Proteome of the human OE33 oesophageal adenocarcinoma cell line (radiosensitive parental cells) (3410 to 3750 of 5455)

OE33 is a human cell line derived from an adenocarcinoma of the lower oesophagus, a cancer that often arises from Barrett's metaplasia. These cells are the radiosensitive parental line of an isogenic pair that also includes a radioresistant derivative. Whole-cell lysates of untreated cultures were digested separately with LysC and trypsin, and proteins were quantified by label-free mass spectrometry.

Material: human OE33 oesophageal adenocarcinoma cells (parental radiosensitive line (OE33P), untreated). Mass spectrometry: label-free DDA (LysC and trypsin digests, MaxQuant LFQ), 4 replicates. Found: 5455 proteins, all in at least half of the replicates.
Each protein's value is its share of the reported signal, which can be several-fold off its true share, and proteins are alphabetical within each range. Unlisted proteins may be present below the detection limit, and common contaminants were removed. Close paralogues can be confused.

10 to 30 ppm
AAK1
AAMP
AAR2
ABCB10
ABCD1
ABR
ACTR8
ACY1
ADO
AFAP1L2
AKT1S1
ALDH2
ALG10B/ALG10
AP1M1
AP4M1
ARHGAP12
ARHGAP17
ASCC2
ASH2L
ATG16L1
ATP11B
ATRX
B3GAT3
BAG5
BCL9L
BICD2
BIN3
BRD7
BROX
BSPRY
C19orf53
C1orf122
C6orf132
CARS2
CCDC134
CCNB2
CCNL1
CD47
CDC123
CDC16
CDC40
CDK4
CDK9
CDYL
CEP131
CEP55
CEPT1
CERT1
CHCHD4
CHD2
CHID1
CHMP1A
CIT
CLCN3
CLCN7
CLIC4
CMC1
CMSS1
CMTM6
CNNM3
COMMD5
COX17
COX7A2L
CPNE2
CPSF4
CREB1
CRLF3
CSK
CUTA
D2HGDH
DAGLB
DAXX
DDX49
DHPS
DHRS13
DHRS4
DLG3
DNAJB2
DNAJC17
DOCK5
DPAGT1
DPP7
DR1
DSC2
ECE2
ECSIT
EEF2K
EHBP1
EHHADH
EIF1AD
EIF4EBP1
EIPR1
ELL
EMC3
ENOPH1
ERGIC2
ERI1
EXOC7
FAM120B
FAM20B
FAM241B
FASTKD1
FBXL15
FBXO28
FBXO7
FCF1
GABPA
GADD45GIP1
GDA
GINS2
GLA
GNAI1
GNB1L
GNG10
GOLM2
GOLT1B
GPR89B/GPR89A
GSE1
GSK3A
GSN
GTF2H4
H3-3A
HACL1
HAGH
HARS2
HDDC2
HEATR5B
HID1
HMGN1
HSD17B11
ICA1
INPP4A
INTS2
INTS4
IPO8
IRF2BP1
ITPRIPL2
IVNS1ABP
JUNB
KAT7
KAT8
KIF20B
KLF16
KRI1
KRIT1
KTI12
LANCL1
LCMT1
LLGL1
LSM12
LUC7L
LUZP1
LYPLAL1
LYRM4
MAP2K3
MAP4K3
MB21D2
MCCC1
MED12
METTL3
MFAP1
MFN1
MFN2
MFSD1
MGAT2
MICA
MIEF1
MMS22L
MRPL20
MRPL32
MRPL41
MRPL58
MRPS25
MRPS33
MYCBP
NAAA
NADK2
NAPG
NDFIP1
NDUFAF7
NDUFB7
NDUFV2
NECTIN1
NEDD8-MDP1
NFATC2
NFU1
NFXL1
NOTCH2
NSMCE3
NSRP1
NUDT1
NUDT16
NUDT8
NUP54
OSBPL9
OVCA2
PAAF1
PAK1
PARD6B
PARP12
PATJ
PAWR
PCIF1
PCNX3
PDPK1/PDPK2P
PDXP
PERP
PEX1
PEX3
PGM2L1
PHF10
PHLDA2
PI4KA
PITHD1
PLBD1
PNKP
PNPLA6
POGZ
POLA1
POLA2
POLR2J/POLR2J3/POLR2J2
PPM1A
PPOX
PPP1R8
PPP2R5A
PPP4R1
PPP6R1
PRKCD
PRKRA
PRKRIP1
PRMT3
PSMG4
RAB34
RAB3D
RAD18
RANBP9
RBM19
RBM42
RCC1L
RECQL5
RFT1
RFWD3
RGS10
RIPOR1
RMC1
RMDN1
RNASEH2C
ROCK1
RPL22L1
RPP25L
RPP40
RPS19BP1
RPUSD2
RPUSD3
RRAGA/RRAGB
RRP15
RUFY1
RUSF1
SAPCD2
SCAF11
SCLY
SDHD
SEC24B
SENP3
SETD7
SH2D3A
SIGIRR
SIRT1
SKIC8
SLC25A15
SLC38A10
SLC39A14
SMAP1
SMG8
SNAP29
SNX27
SNX6
SP3
SPC24
SPG7
SPTY2D1
SSU72
STAM
STARD10
STRIP1
SUPT4H1
SWAP70
SYAP1
TAF9B/TAF9
TANC1
TAOK1
TAX1BP3
TBC1D24
TBCC
TBCE
TCAF1
TEAD1
THOC5
THYN1
TIMM10
TMBIM1
TMBIM6
TMEM132A
TMEM168
TMEM238
TMEM63A
TMEM87B
TMF1
TOM1L2
TOP1MT
TP53BP2
TRABD
TRAPPC12
TRIM21
TRIM4
TRIOBP
TRIP10
TRIP4
TRMT1L
TRUB1
TSPYL1
TUT7
UBAC2
UBE2G2
UBE2Q1
UBFD1
UBR1
UBXN7
UNC93B1
USP8
UTP23
VPS16
VPS33B
VPS36
VTI1A
WDR70
WWP2
XRCC4
YIF1A
ZKSCAN1
ZNHIT6